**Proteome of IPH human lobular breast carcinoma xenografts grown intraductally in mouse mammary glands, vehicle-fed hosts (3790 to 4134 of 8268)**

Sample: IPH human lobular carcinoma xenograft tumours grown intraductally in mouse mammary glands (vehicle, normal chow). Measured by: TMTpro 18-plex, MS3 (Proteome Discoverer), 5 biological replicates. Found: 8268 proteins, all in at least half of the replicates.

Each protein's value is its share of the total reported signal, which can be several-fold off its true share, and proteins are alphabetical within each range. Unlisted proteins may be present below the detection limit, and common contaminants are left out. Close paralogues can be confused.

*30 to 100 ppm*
- Aars1 Alanine--tRNA ligase, cytoplasmic from Mus musculus
- AARSD1 Alanyl-tRNA editing protein Aarsd1 from Homo sapiens
- Acin1 Apoptotic chromatin condensation inducer in the nucleus from Mus musculus
- ACO1 Cytoplasmic aconitate hydratase from Homo sapiens
- Acy3 N-acyl-aromatic-L-amino acid amidohydrolase (carboxylate-forming) from Mus musculus
- Acyp2 Acylphosphatase-2 from Mus musculus
- ADSL Adenylosuccinate lyase from Homo sapiens
- AFDN Afadin from Homo sapiens
- AGAP1 Arf-GAP with GTPase, ANK repeat and PH domain-containing protein 1 from Homo sapiens
- AIMP2 Aminoacyl tRNA synthase complex-interacting multifunctional protein 2 from Homo sapiens
- Alad Delta-aminolevulinic acid dehydratase from Mus musculus
- ALDH16A1 Aldehyde dehydrogenase family 16 member A1 from Homo sapiens
- Aldh1a1 Aldehyde dehydrogenase 1A1 from Mus musculus
- AMDHD2 N-acetylglucosamine-6-phosphate deacetylase from Homo sapiens
- AMPD2 AMP deaminase 2 from Homo sapiens
- ANKRD17 Ankyrin repeat domain-containing protein 17 from Homo sapiens
- Apeh Acylamino-acid-releasing enzyme from Mus musculus
- Apobr Apolipoprotein B receptor from Mus musculus
- APTX Aprataxin from Homo sapiens
- Arfip1 Arfaptin-1 from Mus musculus
- ARFRP1 ADP-ribosylation factor-related protein 1 from Homo sapiens
- ARHGAP29 Rho GTPase-activating protein 29 from Homo sapiens
- ARID1A AT-rich interactive domain-containing protein 1A from Homo sapiens
- ARID4B AT-rich interactive domain-containing protein 4B from Homo sapiens
- ARL6IP4 ADP-ribosylation factor-like protein 6-interacting protein 4 from Homo sapiens
- Armc10 Armadillo repeat-containing protein 10 from Mus musculus
- ARPC1A Actin-related protein 2/3 complex subunit 1A from Homo sapiens
- Arrb2 Beta-arrestin-2 from Mus musculus
- ASCC2 Activating signal cointegrator 1 complex subunit 2 from Homo sapiens
- ATG5 Autophagy protein 5 from Homo sapiens
- Atl3 Atlastin-3 from Mus musculus
- ATP5IF1 ATPase inhibitor, mitochondrial from Homo sapiens
- ATP9A Probable phospholipid-transporting ATPase IIA from Homo sapiens
- B3GAT3 Galactosylgalactosylxylosylprotein 3-beta-glucuronosyltransferase 3 from Homo sapiens
- BABAM1 BRISC and BRCA1-A complex member 1 from Homo sapiens
- BID BH3-interacting domain death agonist from Homo sapiens
- BMS1 Ribosome biogenesis protein BMS1 homolog from Homo sapiens
- BOD1 Biorientation of chromosomes in cell division protein 1 from Homo sapiens
- BOP1 Ribosome biogenesis protein BOP1 from Homo sapiens
- BRCC3 Lys-63-specific deubiquitinase BRCC36 from Homo sapiens
- BSPRY B box and SPRY domain-containing protein from Homo sapiens
- C11orf68 UPF0696 protein C11orf68 from Homo sapiens
- C18orf32 UPF0729 protein C18orf32 from Homo sapiens
- C1RL Complement C1r subcomponent-like protein from Homo sapiens
- C1s1 Complement C1s-1 subcomponent from Mus musculus
- C8orf82 UPF0598 protein C8orf82 from Homo sapiens
- CADM1 Cell adhesion molecule 1 from Homo sapiens
- CAMK2G Calcium/calmodulin-dependent protein kinase type II subunit gamma from Homo sapiens
- CAMKK2 Calcium/calmodulin-dependent protein kinase kinase 2 from Homo sapiens
- CAMSAP3 Calmodulin-regulated spectrin-associated protein 3 from Homo sapiens
- CCDC102A Coiled-coil domain-containing protein 102A from Homo sapiens
- CCDC186 Coiled-coil domain-containing protein 186 from Homo sapiens
- Cct2 T-complex protein 1 subunit beta from Mus musculus
- Cd34 Hematopoietic progenitor cell antigen CD34 from Mus musculus
- Cd81 CD81 antigen from Mus musculus
- Cdc42ep4 Cdc42 effector protein 4 from Mus musculus
- CDK2 Cyclin-dependent kinase 2 from Homo sapiens
- CHD2 Chromodomain-helicase-DNA-binding protein 2 from Homo sapiens
- Chdh Choline dehydrogenase, mitochondrial from Mus musculus
- CHMP1B Charged multivesicular body protein 1b from Homo sapiens
- Chmp2a Charged multivesicular body protein 2a from Mus musculus
- Chtop Chromatin target of PRMT1 protein from Mus musculus
- Clca3a1 Calcium-activated chloride channel regulator 3A-1 from Mus musculus
- CLPTM1L Lipid scramblase CLPTM1L from Homo sapiens
- CLYBL Citramalyl-CoA lyase, mitochondrial from Homo sapiens
- Commd8 COMM domain-containing protein 8 from Mus musculus
- COMT Catechol O-methyltransferase from Homo sapiens
- COPS7B COP9 signalosome complex subunit 7b from Homo sapiens
- Cox14 Cytochrome c oxidase assembly protein COX14 from Mus musculus
- Cox6b1 Cytochrome c oxidase subunit 6B1 from Mus musculus
- Cox7a2 Cytochrome c oxidase subunit 7A2, mitochondrial from Mus musculus
- COX7A2 Cytochrome c oxidase subunit 7A2, mitochondrial from Homo sapiens
- CPOX Oxygen-dependent coproporphyrinogen-III oxidase, mitochondrial from Homo sapiens
- CROCC Rootletin from Homo sapiens
- Cst3 Cystatin-C from Mus musculus
- CWF19L1 CWF19-like protein 1 from Homo sapiens
- Cyb5b Cytochrome b5 type B from Mus musculus
- Ddah2 Putative hydrolase DDAH2 from Mus musculus
- DECR2 Peroxisomal 2,4-dienoyl-CoA reductase [(3E)-enoyl-CoA-producing] from Homo sapiens
- Dennd10 DENN domain-containing protein 10 from Mus musculus
- Dglucy D-glutamate cyclase, mitochondrial from Mus musculus
- DHX38 Pre-mRNA-splicing factor ATP-dependent RNA helicase PRP16 from Homo sapiens
- DNAJA3 DnaJ homolog subfamily A member 3, mitochondrial from Homo sapiens
- DNAJC17 DnaJ homolog subfamily C member 17 from Homo sapiens
- DNTTIP1 Deoxynucleotidyltransferase terminal-interacting protein 1 from Homo sapiens
- DYRK1A Dual specificity tyrosine-phosphorylation-regulated kinase 1A from Homo sapiens
- Dysf Dysferlin from Mus musculus
- Ehbp1l1 EH domain-binding protein 1-like protein 1 from Mus musculus
- Eif2a Eukaryotic translation initiation factor 2A from Mus musculus
- EIF2S3 Eukaryotic translation initiation factor 2 subunit 3 from Homo sapiens
- Eif4b Eukaryotic translation initiation factor 4B from Mus musculus
- EIF4E Eukaryotic translation initiation factor 4E from Homo sapiens
- Eif5 Eukaryotic translation initiation factor 5 from Mus musculus
- EIPR1 EARP and GARP complex-interacting protein 1 from Homo sapiens
- ELOA Elongin-A from Homo sapiens
- ELP2 Elongator complex protein 2 from Homo sapiens
- ENDOG Endonuclease G, mitochondrial from Homo sapiens
- ENTPD6 Ectonucleoside triphosphate diphosphohydrolase 6 from Homo sapiens
- EPB41L5 Band 4.1-like protein 5 from Homo sapiens
- ERC1 ELKS/Rab6-interacting/CAST family member 1 from Homo sapiens
- ERCC3 General transcription and DNA repair factor IIH helicase/translocase subunit XPB from Homo sapiens
- Fam162a Protein FAM162A from Mus musculus
- FAM241A Uncharacterized protein FAM241A from Homo sapiens
- FDXR NADPH:adrenodoxin oxidoreductase, mitochondrial from Homo sapiens
- FHOD1 FH1/FH2 domain-containing protein 1 from Homo sapiens
- Fkbp4 Peptidyl-prolyl cis-trans isomerase FKBP4 from Mus musculus
- FN3K Fructosamine-3-kinase from Homo sapiens
- FN3KRP Ketosamine-3-kinase from Homo sapiens
- FTH1 Ferritin heavy chain from Homo sapiens
- Fto Alpha-ketoglutarate-dependent dioxygenase FTO from Mus musculus
- G6pdx Glucose-6-phosphate 1-dehydrogenase X from Mus musculus
- GALNT16 Polypeptide N-acetylgalactosaminyltransferase 16 from Homo sapiens
- GARS1 Glycine--tRNA ligase from Homo sapiens
- GFM2 Ribosome-releasing factor 2, mitochondrial from Homo sapiens
- GGA3 ADP-ribosylation factor-binding protein GGA3 from Homo sapiens
- Gins2 DNA replication complex GINS protein PSF2 from Mus musculus
- Gm2a Ganglioside GM2 activator from Mus musculus
- GNA13 Guanine nucleotide-binding protein subunit alpha-13 from Homo sapiens
- GNAQ Guanine nucleotide-binding protein G(q) subunit alpha from Homo sapiens
- GNPDA2 Glucosamine-6-phosphate deaminase 2 from Homo sapiens
- GPATCH8 G patch domain-containing protein 8 from Homo sapiens
- Gpd1l Glycerol-3-phosphate dehydrogenase 1-like protein from Mus musculus
- Grpel1 GrpE protein homolog 1, mitochondrial from Mus musculus
- GRSF1 G-rich sequence factor 1 from Homo sapiens
- GSTCD Glutathione S-transferase C-terminal domain-containing protein from Homo sapiens
- H1-2 Histone H1.2 from Homo sapiens
- H2ax Histone H2AX from Mus musculus
- Hacl1 2-hydroxyacyl-CoA lyase 1 from Mus musculus
- Hibadh 3-hydroxyisobutyrate dehydrogenase, mitochondrial from Mus musculus
- Hmbs Porphobilinogen deaminase from Mus musculus
- Hmgb2 High mobility group protein B2 from Mus musculus
- HNRNPLL Heterogeneous nuclear ribonucleoprotein L-like from Homo sapiens
- Hprt1 Hypoxanthine-guanine phosphoribosyltransferase from Mus musculus
- Hrg Histidine-rich glycoprotein from Mus musculus
- Hspa8 Heat shock cognate 71 kDa protein from Mus musculus
- Hspb1 Heat shock protein beta-1 from Mus musculus
- Htatsf1 17S U2 SnRNP complex component HTATSF1 from Mus musculus
- IFT22 Intraflagellar transport protein 22 homolog from Homo sapiens
- Inpp1 Inositol polyphosphate 1-phosphatase from Mus musculus
- Inpp5d Phosphatidylinositol 3,4,5-trisphosphate 5-phosphatase 1 from Mus musculus
- Jagn1 Protein jagunal homolog 1 from Mus musculus
- Jpt2 Jupiter microtubule associated homolog 2 from Mus musculus
- JUND Transcription factor JunD from Homo sapiens
- Kdsr 3-ketodihydrosphingosine reductase from Mus musculus
- KIAA2013 Uncharacterized protein KIAA2013 from Homo sapiens
- KIF13A Kinesin-like protein KIF13A from Homo sapiens
- KIF2A Kinesin-like protein KIF2A from Homo sapiens
- KIF5C Kinesin heavy chain isoform 5C from Homo sapiens
- KLC3 Kinesin light chain 3 from Homo sapiens
- KPNA6 Importin subunit alpha-7 from Homo sapiens
- KRAS GTPase KRas from Homo sapiens
- LANCL1 Glutathione S-transferase LANCL1 from Homo sapiens
- LEO1 RNA polymerase-associated protein LEO1 from Homo sapiens
- Letm1 Mitochondrial proton/calcium exchanger protein from Mus musculus
- LIMS1 LIM and senescent cell antigen-like-containing domain protein 1 from Homo sapiens
- Lman1 Protein ERGIC-53 from Mus musculus
- Lpl Lipoprotein lipase from Mus musculus
- Lrrc8c Volume-regulated anion channel subunit LRRC8C from Mus musculus
- LRWD1 Leucine-rich repeat and WD repeat-containing protein 1 from Homo sapiens
- LXN Latexin from Homo sapiens
- LYRM4 LYR motif-containing protein 4 from Homo sapiens
- M6PR Cation-dependent mannose-6-phosphate receptor from Homo sapiens
- M6pr Cation-dependent mannose-6-phosphate receptor from Mus musculus
- Macroh2a1 Core histone macro-H2A.1 from Mus musculus
- Man2b2 Epididymis-specific alpha-mannosidase from Mus musculus
- MAPK13 Mitogen-activated protein kinase 13 from Homo sapiens
- MCRIP1 Mapk-regulated corepressor-interacting protein 1 from Homo sapiens
- Mcts1 Malignant T-cell-amplified sequence 1 from Mus musculus
- Mdp1 Magnesium-dependent phosphatase 1 from Mus musculus
- ME2 NAD-dependent malic enzyme, mitochondrial from Homo sapiens
- MED16 Mediator of RNA polymerase II transcription subunit 16 from Homo sapiens
- MED6 Mediator of RNA polymerase II transcription subunit 6 from Homo sapiens
- Mesd LRP chaperone MESD from Mus musculus
- MIF Macrophage migration inhibitory factor from Homo sapiens
- MLST8 Target of rapamycin complex subunit LST8 from Homo sapiens
- Mndal Myeloid cell nuclear differentiation antigen-like protein from Mus musculus
- MRPS9 Small ribosomal subunit protein uS9m from Homo sapiens
- MSH3 DNA mismatch repair protein Msh3 from Homo sapiens
- Mtm1 Myotubularin from Mus musculus
- MTX3 Metaxin-3 from Homo sapiens
- MYD88 Myeloid differentiation primary response protein MyD88 from Homo sapiens
- Ncf4 Neutrophil cytosol factor 4 from Mus musculus
- NCK2 Cytoplasmic protein NCK2 from Homo sapiens
- Ndufa13 NADH dehydrogenase [ubiquinone] 1 alpha subcomplex subunit 13 from Mus musculus
- Ndufs4 NADH dehydrogenase [ubiquinone] iron-sulfur protein 4, mitochondrial from Mus musculus
- Ndufv1 NADH dehydrogenase [ubiquinone] flavoprotein 1, mitochondrial from Mus musculus
- NEBL Nebulette from Homo sapiens
- Nectin2 Nectin-2 from Mus musculus
- Nfatc2 Nuclear factor of activated T-cells, cytoplasmic 2 from Mus musculus
- NFXL1 NF-X1-type zinc finger protein NFXL1 from Homo sapiens
- NFYC Nuclear transcription factor Y subunit gamma from Homo sapiens
- Nln Neurolysin, mitochondrial from Mus musculus
- NOSIP Nitric oxide synthase-interacting protein from Homo sapiens
- NSMCE2 E3 SUMO-protein ligase NSE2 from Homo sapiens
- Nucks1 Nuclear ubiquitous casein and cyclin-dependent kinase substrate 1 from Mus musculus
- NUDT12 NAD-capped RNA hydrolase NUDT12 from Homo sapiens
- OBSL1 Obscurin-like protein 1 from Homo sapiens
- OCIAD1 OCIA domain-containing protein 1 from Homo sapiens
- Oxr1 Oxidation resistance protein 1 from Mus musculus
- PAFAH2 Platelet-activating factor acetylhydrolase 2, cytoplasmic from Homo sapiens
- Palmd Palmdelphin from Mus musculus
- PAOX Peroxisomal N(1)-acetyl-spermine/spermidine oxidase from Homo sapiens
- Parp1 Poly [ADP-ribose] polymerase 1 from Mus musculus
- PAXBP1 PAX3- and PAX7-binding protein 1 from Homo sapiens
- Pck1 Phosphoenolpyruvate carboxykinase, cytosolic [GTP] from Mus musculus
- PCYT1A Choline-phosphate cytidylyltransferase A from Homo sapiens
- Pdcd5 Programmed cell death protein 5 from Mus musculus
- PDS5B Sister chromatid cohesion protein PDS5 homolog B from Homo sapiens
- Pfkl ATP-dependent 6-phosphofructokinase, liver type from Mus musculus
- Pgam2 Phosphoglycerate mutase 2 from Mus musculus
- PGM2L1 Glucose 1,6-bisphosphate synthase from Homo sapiens
- Pgrmc2 Membrane-associated progesterone receptor component 2 from Mus musculus
- PHACTR4 Phosphatase and actin regulator 4 from Homo sapiens
- PHF8 Histone lysine demethylase PHF8 from Homo sapiens
- PHLDB3 Pleckstrin homology-like domain family B member 3 from Homo sapiens
- Phpt1 14 kDa phosphohistidine phosphatase from Mus musculus
- PIK3R2 Phosphatidylinositol 3-kinase regulatory subunit beta from Homo sapiens
- Plaat3 Phospholipase A and acyltransferase 3 from Mus musculus
- PLAAT3 Phospholipase A and acyltransferase 3 from Homo sapiens
- PLD3 5'-3' exonuclease PLD3 from Homo sapiens
- Pld4 5'-3' exonuclease PLD4 from Mus musculus
- PLEKHA5 Pleckstrin homology domain-containing family A member 5 from Homo sapiens
- Plod1 Procollagen-lysine,2-oxoglutarate 5-dioxygenase 1 from Mus musculus
- Plxdc2 Plexin domain-containing protein 2 from Mus musculus
- PLXNB3 Plexin-B3 from Homo sapiens
- POLE4 DNA polymerase epsilon subunit 4 from Homo sapiens
- POLR1C DNA-directed RNA polymerases I and III subunit RPAC1 from Homo sapiens
- POLR2E DNA-directed RNA polymerases I, II, and III subunit RPABC1 from Homo sapiens
- POLR2H DNA-directed RNA polymerases I, II, and III subunit RPABC3 from Homo sapiens
- Por NADPH--cytochrome P450 reductase from Mus musculus
- POU2F1 POU domain, class 2, transcription factor 1 from Homo sapiens
- PPFIA3 Liprin-alpha-3 from Homo sapiens
- Ppid Peptidyl-prolyl cis-trans isomerase D from Mus musculus
- PPIL4 Peptidyl-prolyl cis-trans isomerase-like 4 from Homo sapiens
- PPM1A Protein phosphatase 1A from Homo sapiens
- Ppm1f Protein phosphatase 1F from Mus musculus
- PPME1 Protein phosphatase methylesterase 1 from Homo sapiens
- PPOX Protoporphyrinogen oxidase from Homo sapiens
- PPP1R10 Serine/threonine-protein phosphatase 1 regulatory subunit 10 from Homo sapiens
- Ppp6r3 Serine/threonine-protein phosphatase 6 regulatory subunit 3 from Mus musculus
- PRCP Lysosomal Pro-X carboxypeptidase from Homo sapiens
- PRR12 Proline-rich protein 12 from Homo sapiens
- PRR15 Proline-rich protein 15 from Homo sapiens
- Psmb5 Proteasome subunit beta type-5 from Mus musculus
- PTDSS1 Phosphatidylserine synthase 1 from Homo sapiens
- Ptgr1 Prostaglandin reductase 1 from Mus musculus
- PTGR2 Prostaglandin reductase 2 from Homo sapiens
- Qrich1 Transcriptional regulator QRICH1 from Mus musculus
- QTRT1 Queuine tRNA-ribosyltransferase catalytic subunit 1 from Homo sapiens
- Rab32 Ras-related protein Rab-32 from Mus musculus
- Rabep2 Rab GTPase-binding effector protein 2 from Mus musculus
- RBM26 RNA-binding protein 26 from Homo sapiens
- Rbm3 RNA-binding protein 3 from Mus musculus
- RBM47 RNA-binding protein 47 from Homo sapiens
- RFXAP Regulatory factor X-associated protein from Homo sapiens
- RIMOC1 RAB7A-interacting MON1-CCZ1 complex subunit 1 from Homo sapiens
- Ripk1 Receptor-interacting serine/threonine-protein kinase 1 from Mus musculus
- RPA3 Replication protein A 14 kDa subunit from Homo sapiens
- RPF2 Ribosome production factor 2 homolog from Homo sapiens
- RPS27A Ubiquitin-ribosomal protein eS31 fusion protein from Homo sapiens
- SAMD12 Sterile alpha motif domain-containing protein 12 from Homo sapiens
- SAP30BP SAP30-binding protein from Homo sapiens
- SCAMP1 Secretory carrier-associated membrane protein 1 from Homo sapiens
- SCFD1 Sec1 family domain-containing protein 1 from Homo sapiens
- Scrn1 Secernin-1 from Mus musculus
- SEC14L1 SEC14-like protein 1 from Homo sapiens
- SETDB1 Histone-lysine N-methyltransferase SETDB1 from Homo sapiens
- SF3A3 Splicing factor 3A subunit 3 from Homo sapiens
- SH3BP5L SH3 domain-binding protein 5-like from Homo sapiens
- SIL1 Nucleotide exchange factor SIL1 from Homo sapiens
- Slc1a5 Neutral amino acid transporter B(0) from Mus musculus
- SLC25A11 Mitochondrial 2-oxoglutarate/malate carrier protein from Homo sapiens
- SLC27A1 Long-chain fatty acid transport protein 1 from Homo sapiens
- Slc36a2 Proton-coupled amino acid transporter 2 from Mus musculus
- Smap1 Stromal membrane-associated protein 1 from Mus musculus
- SNRNP70 U1 small nuclear ribonucleoprotein 70 kDa from Homo sapiens
- SNU13 NHP2-like protein 1 from Homo sapiens
- Snx14 Sorting nexin-14 from Mus musculus
- SNX16 Sorting nexin-16 from Homo sapiens
- SNX4 Sorting nexin-4 from Homo sapiens
- Snx9 Sorting nexin-9 from Mus musculus
- SQSTM1 Sequestosome-1 from Homo sapiens
- SRPK2 SRSF protein kinase 2 from Homo sapiens
- Ssr4 Translocon-associated protein subunit delta from Mus musculus
- STK10 Serine/threonine-protein kinase 10 from Homo sapiens
- Stk26 Serine/threonine-protein kinase 26 from Mus musculus
- STUB1 E3 ubiquitin-protein ligase CHIP from Homo sapiens
- Stx8 Syntaxin-8 from Mus musculus
- Suclg2 Succinate--CoA ligase [GDP-forming] subunit beta, mitochondrial from Mus musculus
- SUMO4 Small ubiquitin-related modifier 4 from Homo sapiens
- Sun2 SUN domain-containing protein 2 from Mus musculus
- Tap2 Antigen peptide transporter 2 from Mus musculus
- TBC1D10B TBC1 domain family member 10B from Homo sapiens
- TBC1D23 TBC1 domain family member 23 from Homo sapiens
- TBCC Tubulin-specific chaperone C from Homo sapiens
- TCAF2 TRPM8 channel-associated factor 2 from Homo sapiens
- TCEA1 Transcription elongation factor A protein 1 from Homo sapiens
- TCEAL4 Transcription elongation factor A protein-like 4 from Homo sapiens
- TDP2 Tyrosyl-DNA phosphodiesterase 2 from Homo sapiens
- TDRD7 Tudor domain-containing protein 7 from Homo sapiens
- TFB2M Dimethyladenosine transferase 2, mitochondrial from Homo sapiens
- THOC6 THO complex subunit 6 from Homo sapiens
- Timm22 Mitochondrial import inner membrane translocase subunit Tim22 from Mus musculus
- TIMM23 Mitochondrial import inner membrane translocase subunit Tim23 from Homo sapiens
- TMBIM6 Bax inhibitor 1 from Homo sapiens
- TMC4 Voltage-gated chloride channel TMC4 from Homo sapiens
- Tmed3 Transmembrane emp24 domain-containing protein 3 from Mus musculus
- TMX4 Thioredoxin-related transmembrane protein 4 from Homo sapiens
- Tnnc2 Troponin C, skeletal muscle from Mus musculus
- TP53I3 Quinone oxidoreductase PIG3 from Homo sapiens
- Tpd52 Tumor protein D52 from Mus musculus
- Tpi1 Triosephosphate isomerase from Mus musculus
- TRAPPC13 Trafficking protein particle complex subunit 13 from Homo sapiens
- Trappc4 Trafficking protein particle complex subunit 4 from Mus musculus
- Trarg1 Trafficking regulator of GLUT4 1 from Mus musculus
- TRIM16 Tripartite motif-containing protein 16 from Homo sapiens
- TRIM4 E3 ubiquitin-protein ligase TRIM4 from Homo sapiens
- Trip6 Thyroid receptor-interacting protein 6 from Mus musculus
- TSR1 Pre-rRNA-processing protein TSR1 homolog from Homo sapiens
- TSTD1 Thiosulfate:glutathione sulfurtransferase from Homo sapiens
- Ttc1 Tetratricopeptide repeat protein 1 from Mus musculus
- TTC33 Tetratricopeptide repeat protein 33 from Homo sapiens
- TUT7 Terminal uridylyltransferase 7 from Homo sapiens
- Txndc17 Thioredoxin domain-containing protein 17 from Mus musculus
- UBAC2 Ubiquitin-associated domain-containing protein 2 from Homo sapiens
- UBE2V2 Ubiquitin-conjugating enzyme E2 variant 2 from Homo sapiens
- Ube2z Ubiquitin-conjugating enzyme E2 Z from Mus musculus
- Ubqln1 Ubiquilin-1 from Mus musculus
- Ugdh UDP-glucose 6-dehydrogenase from Mus musculus
- Ugp2 UTP--glucose-1-phosphate uridylyltransferase from Mus musculus
- USP13 Ubiquitin carboxyl-terminal hydrolase 13 from Homo sapiens
- USP40 Ubiquitin carboxyl-terminal hydrolase 40 from Homo sapiens
- VPS35 Vacuolar protein sorting-associated protein 35 from Homo sapiens
- VRK1 Serine/threonine-protein kinase VRK1 from Homo sapiens
- VRK2 Serine/threonine-protein kinase VRK2 from Homo sapiens
- Vti1a Vesicle transport through interaction with t-SNAREs homolog 1A from Mus musculus
- WDR18 WD repeat-containing protein 18 from Homo sapiens
- WIPF2 WAS/WASL-interacting protein family member 2 from Homo sapiens
- XPNPEP3 Xaa-Pro aminopeptidase 3 from Homo sapiens
- XYLB Xylulose kinase from Homo sapiens
- YEATS4 YEATS domain-containing protein 4 from Homo sapiens
- YIPF1 Protein YIPF1 from Homo sapiens
- Znf207 BUB3-interacting and GLEBS motif-containing protein ZNF207 from Mus musculus
- ZNF609 Zinc finger protein 609 from Homo sapiens
- ZNF706 Zinc finger protein 706 from Homo sapiens